Title: SAUSA300_1058, Alpha-hemolysin, Staphylococcus aureus [A0A0H2XEW5]

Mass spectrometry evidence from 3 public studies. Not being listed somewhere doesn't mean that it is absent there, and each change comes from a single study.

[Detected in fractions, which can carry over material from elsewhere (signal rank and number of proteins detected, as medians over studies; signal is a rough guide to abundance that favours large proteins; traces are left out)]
cultured cells, culture medium: rank 18 of 950 (2 studies, 10 to 25)

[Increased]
6 h vs 3 h of growth [cells of Staphylococcus aureus USA300 LAC grown in TSB]: 3.4-fold (n=4)
16 h vs 3 h of growth [cells of Staphylococcus aureus USA300 LAC grown in TSB]: 2.6-fold (n=4)
6 h vs 3 h of growth [secreted proteins from Staphylococcus aureus USA300 LAC cultures grown in TSB]: 6.4-fold (n=4)
16 h vs 3 h of growth [secreted proteins from Staphylococcus aureus USA300 LAC cultures grown in TSB]: 3.1-fold (n=4)
growth in milk vs growth on bovine serum [Staphylococcus aureus JE2 (MRSA) cultures grown on agar]: 2.7-fold (n=5)

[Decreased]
xdrA mutant vs wild type, mid-exponential phase (5 h) [secreted proteins (TCA-precipitated culture supernatant) of Staphylococcus aureus USA300 LAC grown in TSB for 5 h]: 4.8-fold (n=3)
xdrA mutant vs wild type, stationary phase (15 h) [secreted proteins (TCA-precipitated culture supernatant) of Staphylococcus aureus USA300 LAC grown in TSB for 15 h]: 2.7-fold (n=3)
growth on bovine serum vs growth on BHI [Staphylococcus aureus JE2 (MRSA) cultures grown on agar]: 11-fold (n=5)
growth in milk vs growth on BHI [Staphylococcus aureus JE2 (MRSA) cultures grown on agar]: 4.5-fold (n=5)